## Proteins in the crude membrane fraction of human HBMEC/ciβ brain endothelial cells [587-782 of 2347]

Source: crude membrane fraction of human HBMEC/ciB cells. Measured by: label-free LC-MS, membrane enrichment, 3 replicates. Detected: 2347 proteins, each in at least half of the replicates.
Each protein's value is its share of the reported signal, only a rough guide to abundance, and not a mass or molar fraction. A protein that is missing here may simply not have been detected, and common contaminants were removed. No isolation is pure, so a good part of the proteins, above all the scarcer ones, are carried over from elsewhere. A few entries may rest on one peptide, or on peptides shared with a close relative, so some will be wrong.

Ras-related protein Rab-18 (RAB18): 0.027%, annotated in: endoplasmic reticulum and Golgi; Peptidyl-prolyl cis-trans isomerase FKBP10 (FKBP10): 0.027%, annotated in: endoplasmic reticulum; ATPase GET3 (GET3): 0.027%, annotated in: cytoplasm and endoplasmic reticulum; HLA class I histocompatibility antigen, C alpha chain (HLA-C): 0.027%, annotated in: cell membrane and endoplasmic reticulum; Small ribosomal subunit protein uS12 (RPS23): 0.027%, annotated in: cytoplasm and cytosol; Putative HLA class I histocompatibility antigen, alpha chain H (HLA-H): 0.027%, annotated in: cell membrane; E3 ubiquitin-protein ligase DTX3L (DTX3L): 0.027%, annotated in: cytoplasm and nucleus; Puromycin-sensitive aminopeptidase (NPEPPS): 0.027%, annotated in: cytoplasm and cytosol; Guanine nucleotide-binding protein G(i) subunit alpha-1 (GNAI1): 0.027%, annotated in: nucleus and cytoplasm; Interleukin enhancer-binding factor 2 (ILF2): 0.026%, annotated in: nucleus and nucleolus; Mitochondrial inner membrane m-AAA protease component AFG3L2 (AFG3L2): 0.026%, annotated in: mitochondrion; Heterogeneous nuclear ribonucleoprotein D0 (HNRNPD): 0.026%, annotated in: nucleus and cytoplasm; Protein FAM3C (FAM3C): 0.026%, annotated in: secreted and cytoplasmic vesicle; ATP synthase F(0) complex subunit k, mitochondrial (ATP5MK): 0.026%, annotated in: mitochondrion; Translocator protein (TSPO): 0.026%, annotated in: mitochondrion; Phosphoglycerate mutase 1 (PGAM1): 0.026%; Large ribosomal subunit protein uL29 (RPL35): 0.026%, annotated in: cytoplasm; Ezrin (EZR): 0.026%, annotated in: apical cell membrane and cell projection; Dihydropyrimidinase-related protein 2 (DPYSL2): 0.026%, annotated in: cytoplasm and cytosol; Phosphatidylinositol-binding clathrin assembly protein (PICALM): 0.026%, annotated in: cell membrane and membrane; F-actin-capping protein subunit alpha-1 (CAPZA1): 0.026%, annotated in: cytoplasm and cytoskeleton; Endoplasmic reticulum aminopeptidase 2 (ERAP2): 0.026%, annotated in: endoplasmic reticulum; Vesicle-associated membrane protein 7 (VAMP7): 0.026%, annotated in: cytoplasmic vesicle and secretory vesicle membrane; Retinol dehydrogenase 11 (RDH11): 0.026%, annotated in: endoplasmic reticulum; Heterogeneous nuclear ribonucleoprotein Q (SYNCRIP): 0.025%, annotated in: cytoplasm and microsome; Eukaryotic translation initiation factor 2 subunit 3 (EIF2S3): 0.025%, annotated in: cytoplasm and cytosol; GrpE protein homolog 1, mitochondrial (GRPEL1): 0.025%, annotated in: mitochondrion; Heat shock protein 75 kDa, mitochondrial (TRAP1): 0.025%, annotated in: mitochondrion; Protein transport protein Sec61 subunit gamma (SEC61G): 0.025%, annotated in: endoplasmic reticulum; NADH dehydrogenase [ubiquinone] iron-sulfur protein 2, mitochondrial (NDUFS2): 0.025%, annotated in: mitochondrion.
Electrogenic aspartate/glutamate antiporter SLC25A12, mitochondrial (SLC25A12): 0.025%, annotated in: mitochondrion; Nucleosome assembly protein 1-like 1 (NAP1L1): 0.025%, annotated in: nucleus and melanosome; Integrin beta-3 (ITGB3): 0.025%, annotated in: cell membrane and cell projection; Large ribosomal subunit protein uL24 (RPL26): 0.025%, annotated in: cytoplasm; Elongation factor Ts, mitochondrial (TSFM): 0.025%, annotated in: mitochondrion; Thioredoxin reductase 1, cytoplasmic (TXNRD1): 0.025%, annotated in: cytoplasm and nucleus; AP-2 complex subunit alpha-2 (AP2A2): 0.025%, annotated in: cell membrane and membrane; Secretory carrier-associated membrane protein 3 (SCAMP3): 0.025%, annotated in: membrane; Elongation factor 1-beta (EEF1B2): 0.025%; CD276 antigen (CD276): 0.025%, annotated in: membrane; Antigen peptide transporter 1 (TAP1): 0.024%, annotated in: endoplasmic reticulum; Fatty acid synthase (FASN): 0.024%, annotated in: cytoplasm and melanosome; Enoyl-CoA delta isomerase 1, mitochondrial (ECI1): 0.024%, annotated in: mitochondrion; Nucleobindin-2 (NUCB2): 0.024%, annotated in: Golgi and membrane; PAT complex subunit CCDC47 (CCDC47): 0.024%, annotated in: endoplasmic reticulum and rough endoplasmic reticulum membrane; Large ribosomal subunit protein eL28 (RPL28): 0.024%, annotated in: cytoplasm; Succinate--CoA ligase [ADP-forming] subunit beta, mitochondrial (SUCLA2): 0.024%, annotated in: mitochondrion; Prothymosin alpha (PTMA): 0.024%, annotated in: nucleus; CD63 antigen (CD63): 0.024%, annotated in: cell membrane and lysosome; Galectin-9 (LGALS9): 0.024%, annotated in: cytoplasm and nucleus; Small ribosomal subunit protein eS19 (RPS19): 0.024%, annotated in: cytoplasm and nucleus; Plasma membrane calcium-transporting ATPase 1 (ATP2B1): 0.024%, annotated in: cell membrane and basolateral cell membrane; Nck-associated protein 1 (NCKAP1): 0.024%, annotated in: cell membrane and cell projection; Protein O-mannosyl-transferase TMTC3 (TMTC3): 0.024%, annotated in: membrane and endoplasmic reticulum; Septin-9 (SEPTIN9): 0.023%, annotated in: cytoplasm and cytoskeleton; Nicastrin (NCSTN): 0.023%, annotated in: membrane and cytoplasmic vesicle membrane; Proteasome activator complex subunit 1 (PSME1): 0.023%; V-type proton ATPase subunit S1 (ATP6AP1): 0.023%, annotated in: endoplasmic reticulum and cytoplasmic vesicle; Branched-chain-amino-acid aminotransferase, mitochondrial (BCAT2): 0.023%, annotated in: mitochondrion; 26S proteasome non-ATPase regulatory subunit 2 (PSMD2): 0.023%.
Volume-regulated anion channel subunit LRRC8A (LRRC8A): 0.023%, annotated in: cell membrane and lysosome; Septin-11 (SEPTIN11): 0.023%, annotated in: cytoplasm and cytoskeleton; Acyl carrier protein, mitochondrial (NDUFAB1): 0.023%, annotated in: mitochondrion; 26S proteasome non-ATPase regulatory subunit 11 (PSMD11): 0.023%, annotated in: nucleus and cytoplasm; Leucine--tRNA ligase, cytoplasmic (LARS1): 0.022%, annotated in: cytoplasm; V-type proton ATPase subunit E 1 (ATP6V1E1): 0.022%, annotated in: apical cell membrane and cytoplasmic vesicle; Inositol 1,4,5-trisphosphate-gated calcium channel ITPR3 (ITPR3): 0.022%, annotated in: endoplasmic reticulum and cytoplasmic vesicle; Small ribosomal subunit protein uS17 (RPS11): 0.022%, annotated in: cytoplasm and nucleus; 40S ribosomal protein S15a (N/A): 0.022%; Large ribosomal subunit protein eL29 (RPL29): 0.022%, annotated in: cytoplasm; Cysteine and glycine-rich protein 1 (CSRP1): 0.022%, annotated in: nucleus; Basement membrane-specific heparan sulfate proteoglycan core protein (HSPG2): 0.022%, annotated in: secreted and extracellular space; Protein transport protein Sec23A (SEC23A): 0.022%, annotated in: cytoplasmic vesicle and copii-coated vesicle membrane; Mitochondrial Rho GTPase 2 (RHOT2): 0.022%, annotated in: mitochondrion; Coatomer subunit beta (COPB1): 0.022%, annotated in: cytoplasm and Golgi; Transmembrane protein 33 (TMEM33): 0.022%, annotated in: endoplasmic reticulum and melanosome; Myeloid-associated differentiation marker (MYADM): 0.022%, annotated in: membrane; Small ribosomal subunit protein uS11 (RPS14): 0.022%, annotated in: cytoplasm and nucleus; Tyrosine-protein kinase Yes (YES1): 0.022%, annotated in: cell membrane and cytoplasm; Beta-hexosaminidase subunit alpha (HEXA): 0.022%, annotated in: lysosome; Cytochrome b5 (CYB5A): 0.022%, annotated in: endoplasmic reticulum and microsome membrane; Proteasome subunit alpha type-5 (PSMA5): 0.022%, annotated in: cytoplasm and nucleus; Translocon-associated protein subunit gamma (SSR3): 0.022%, annotated in: endoplasmic reticulum; Sec1 family domain-containing protein 1 (SCFD1): 0.022%, annotated in: cytoplasm and endoplasmic reticulum; Aspartate--tRNA ligase, cytoplasmic (DARS1): 0.022%, annotated in: cytoplasm and cytosol; Large ribosomal subunit protein uL14 (RPL23): 0.022%, annotated in: cytoplasm; Guanine nucleotide-binding protein G(i) subunit alpha-3 (GNAI3): 0.021%, annotated in: cytoplasm and cell membrane; Large ribosomal subunit protein eL34 (RPL34): 0.021%, annotated in: cytoplasm and cytosol; Guanine nucleotide-binding protein subunit alpha-13 (GNA13): 0.021%, annotated in: cell membrane and melanosome; Chondroitin sulfate proteoglycan 4 (CSPG4): 0.021%, annotated in: cell membrane and apical cell membrane.
Large ribosomal subunit protein eL24 (RPL24): 0.021%, annotated in: cytoplasm; Small ribosomal subunit protein eS28 (RPS28): 0.021%, annotated in: cytoplasm and cytosol; Bifunctional phosphoribosylaminoimidazole carboxylase/phosphoribosylaminoimidazole succinocarboxamide synthetase (PAICS): 0.021%; Integrin beta-5 (ITGB5): 0.021%, annotated in: cell membrane; Nectin-2 (NECTIN2): 0.021%, annotated in: cell membrane; Multimerin-2 (MMRN2): 0.021%, annotated in: secreted and extracellular space; ADP-ribosylation factor 1 (ARF1): 0.021%, annotated in: Golgi and synapse; ADP-ribosylation factor-like protein 8B (ARL8B): 0.021%, annotated in: late endosome membrane and lysosome; Cathepsin Z (CTSZ): 0.021%, annotated in: lysosome; Calpain-1 catalytic subunit (CAPN1): 0.021%, annotated in: cytoplasm and cell membrane; Stromal interaction molecule 1 (STIM1): 0.021%, annotated in: cell membrane and endoplasmic reticulum; Cathepsin S (CTSS): 0.021%, annotated in: lysosome and secreted; Cytochrome b-c1 complex subunit 7 (UQCRB): 0.021%, annotated in: mitochondrion; Extended synaptotagmin-2 (ESYT2): 0.021%, annotated in: cell membrane and endoplasmic reticulum; PRA1 family protein 3 (ARL6IP5): 0.021%, annotated in: endoplasmic reticulum and cell membrane; Ras-related protein Rab-27A (RAB27A): 0.021%, annotated in: membrane and melanosome; Progranulin (GRN): 0.021%, annotated in: secreted and lysosome; Cation-dependent mannose-6-phosphate receptor (M6PR): 0.021%, annotated in: lysosome; Proteasome subunit alpha type-7 (PSMA7): 0.021%, annotated in: cytoplasm and nucleus; Glucose-6-phosphate isomerase (GPI): 0.021%, annotated in: cytoplasm and secreted; NADPH--cytochrome P450 reductase (POR): 0.021%, annotated in: endoplasmic reticulum; Rho GDP-dissociation inhibitor 1 (ARHGDIA): 0.021%, annotated in: cytoplasm; Destrin (DSTN): 0.021%; Macrophage migration inhibitory factor (MIF): 0.021%, annotated in: secreted and cytoplasm; Proteasome subunit alpha type-2 (PSMA2): 0.021%, annotated in: cytoplasm and nucleus; NADH-cytochrome b5 reductase 1 (CYB5R1): 0.02%, annotated in: membrane; Actin-related protein 2 (ACTR2): 0.02%, annotated in: cytoplasm and cytoskeleton; Small ribosomal subunit protein eS26 (RPS26): 0.02%, annotated in: cytoplasm and cytosol; Large ribosomal subunit protein uL16 (RPL10): 0.02%, annotated in: cytoplasm; Probable glutathione peroxidase 8 (GPX8): 0.02%, annotated in: membrane.
Ubiquitin-like protein ISG15 (ISG15): 0.02%, annotated in: cytoplasm and secreted; Signal transducer and activator of transcription 1-alpha/beta (STAT1): 0.02%, annotated in: cytoplasm and nucleus; Gamma-interferon-inducible protein 16 (IFI16): 0.02%, annotated in: nucleus and cytoplasm; NADH dehydrogenase [ubiquinone] 1 alpha subcomplex subunit 9, mitochondrial (NDUFA9): 0.02%, annotated in: mitochondrion; NADH dehydrogenase [ubiquinone] 1 alpha subcomplex subunit 13 (NDUFA13): 0.02%, annotated in: mitochondrion and nucleus; Phosphatidylethanolamine-binding protein 1 (PEBP1): 0.02%, annotated in: cytoplasm; Contactin-associated protein 1 (CNTNAP1): 0.02%, annotated in: membrane and cell junction; Ragulator complex protein LAMTOR3 (LAMTOR3): 0.02%, annotated in: late endosome membrane; Alpha-centractin (ACTR1A): 0.02%, annotated in: cytoplasm and cytoskeleton; Oligosaccharyltransferase complex subunit OSTC (OSTC): 0.02%, annotated in: endoplasmic reticulum and membrane; Glutathione S-transferase kappa 1 (GSTK1): 0.02%, annotated in: peroxisome; Cytochrome c oxidase subunit 5B, mitochondrial (COX5B): 0.019%, annotated in: mitochondrion; Large ribosomal subunit protein eL21 (RPL21): 0.019%, annotated in: cytoplasm and cytosol; Ras-related protein R-Ras2 (RRAS2): 0.019%, annotated in: cell membrane and Golgi; Matrix metalloproteinase-14 (MMP14): 0.019%, annotated in: cell membrane and melanosome; Ras-related protein Rab-23 (RAB23): 0.019%, annotated in: cell membrane and cytoplasm; ADP-ribosylation factor-like protein 1 (ARL1): 0.019%, annotated in: Golgi and membrane; Microtubule-associated protein 4 (MAP4): 0.019%, annotated in: cytoplasm and cytoskeleton; Small ribosomal subunit protein eS24 (RPS24): 0.019%, annotated in: cytoplasm and nucleus; Gelsolin (GSN): 0.019%, annotated in: cytoplasm and cytoskeleton; ER membrane protein complex subunit 2 (EMC2): 0.019%, annotated in: endoplasmic reticulum; Carboxypeptidase D (CPD): 0.019%, annotated in: cell membrane; HLA class I histocompatibility antigen, B alpha chain (HLA-B): 0.019%, annotated in: cell membrane and endoplasmic reticulum; DnaJ homolog subfamily C member 11 (DNAJC11): 0.019%, annotated in: mitochondrion; Laminin subunit gamma-1 (LAMC1): 0.019%, annotated in: secreted and extracellular space; Purine nucleoside phosphorylase (PNP): 0.019%, annotated in: cytoplasm; Histone H1.10 (H1-10): 0.019%, annotated in: nucleus and chromosome; 26S proteasome non-ATPase regulatory subunit 3 (PSMD3): 0.019%; Palmitoyl-protein thioesterase 1 (PPT1): 0.019%, annotated in: lysosome and secreted; Acylglycerol kinase, mitochondrial (AGK): 0.019%, annotated in: mitochondrion.
ATP synthase F(0) complex subunit a (MT-ATP6): 0.019%, annotated in: mitochondrion; Glutaredoxin-related protein 5, mitochondrial (GLRX5): 0.019%, annotated in: mitochondrion; Protein FAM162A (FAM162A): 0.019%, annotated in: mitochondrion; Signal peptidase complex subunit 1 (SPCS1): 0.019%, annotated in: endoplasmic reticulum; Microsomal glutathione S-transferase 1 (MGST1): 0.019%, annotated in: endoplasmic reticulum and mitochondrion; Glycine--tRNA ligase (GARS1): 0.019%, annotated in: cytoplasm and cell projection; Gamma-glutamyl hydrolase (GGH): 0.019%, annotated in: secreted and extracellular space; Ras-related protein Rab-35 (RAB35): 0.019%, annotated in: cell membrane and membrane; Small ribosomal subunit protein mS29 (DAP3): 0.019%, annotated in: mitochondrion; Peptidyl-tRNA hydrolase 2, mitochondrial (PTRH2): 0.019%, annotated in: mitochondrion; Phosphatidylinositol-3-phosphatase SAC1 (SACM1L): 0.019%, annotated in: endoplasmic reticulum and Golgi; Equilibrative nucleoside transporter 1 (SLC29A1): 0.019%, annotated in: basolateral cell membrane and apical cell membrane; Lysophosphatidylserine lipase ABHD12 (ABHD12): 0.018%, annotated in: endoplasmic reticulum; Protein XRP2 (RP2): 0.018%, annotated in: cell membrane and cell projection; Mitochondrial-processing peptidase subunit alpha (PMPCA): 0.018%, annotated in: mitochondrion; Kinesin-1 heavy chain (KIF5B): 0.018%, annotated in: cytoplasm and cytoskeleton; Translocating chain-associated membrane protein 1 (TRAM1): 0.018%, annotated in: endoplasmic reticulum; Pyruvate dehydrogenase phosphatase regulatory subunit, mitochondrial (PDPR): 0.018%, annotated in: mitochondrion; NADH dehydrogenase [ubiquinone] 1 beta subcomplex subunit 10 (NDUFB10): 0.018%, annotated in: mitochondrion; Importin-5 (IPO5): 0.018%, annotated in: cytoplasm and nucleus; MARCKS-related protein (MARCKSL1): 0.018%, annotated in: cytoplasm and cytoskeleton; Diablo IAP-binding mitochondrial protein (DIABLO): 0.018%, annotated in: mitochondrion and cytoplasm; Transmembrane protein 214 (TMEM214): 0.018%, annotated in: endoplasmic reticulum; Calpain small subunit 1 (CAPNS1): 0.018%, annotated in: cytoplasm and cell membrane; Proteasome subunit alpha type-6 (PSMA6): 0.018%, annotated in: cytoplasm and nucleus; Serine palmitoyltransferase 1 (SPTLC1): 0.018%, annotated in: endoplasmic reticulum; Eukaryotic translation initiation factor 4H (EIF4H): 0.018%, annotated in: cytoplasm and perinuclear region; ATP-binding cassette sub-family D member 3 (ABCD3): 0.018%, annotated in: peroxisome; Signal peptidase complex subunit 2 (SPCS2): 0.018%, annotated in: endoplasmic reticulum; Small ribosomal subunit protein eS21 (RPS21): 0.018%, annotated in: cytoplasm and cytosol.
Malate dehydrogenase, cytoplasmic (MDH1): 0.018%, annotated in: cytoplasm and cytosol; Translational activator of cytochrome c oxidase 1 (TACO1): 0.018%, annotated in: mitochondrion; 5'-3' exonuclease PLD3 (PLD3): 0.018%, annotated in: endoplasmic reticulum and lysosome; Tyrosine-protein kinase Lyn (LYN): 0.018%, annotated in: cell membrane and nucleus; Nucleoside diphosphate kinase A (NME1): 0.018%, annotated in: cytoplasm and nucleus; Zyxin (ZYX): 0.018%, annotated in: cytoplasm and cytoskeleton; Endothelial cell-selective adhesion molecule (ESAM): 0.018%, annotated in: cell junction and adherens junction; Tyrosine-protein phosphatase non-receptor type 1 (PTPN1): 0.017%, annotated in: endoplasmic reticulum; Lysosomal Pro-X carboxypeptidase (PRCP): 0.017%, annotated in: lysosome; SRA stem-loop-interacting RNA-binding protein, mitochondrial (SLIRP): 0.017%, annotated in: mitochondrion and nucleus; 7-dehydrocholesterol reductase (DHCR7): 0.017%, annotated in: endoplasmic reticulum; Caveolin-2 (CAV2): 0.017%, annotated in: nucleus and cytoplasm; Heterochromatin protein 1-binding protein 3 (HP1BP3): 0.017%, annotated in: nucleus and chromosome; Radixin (RDX): 0.017%, annotated in: cell membrane and cytoplasm; Transmembrane protein 205 (TMEM205): 0.017%, annotated in: membrane; Y-box-binding protein 1 (YBX1): 0.017%, annotated in: cytoplasm and nucleus.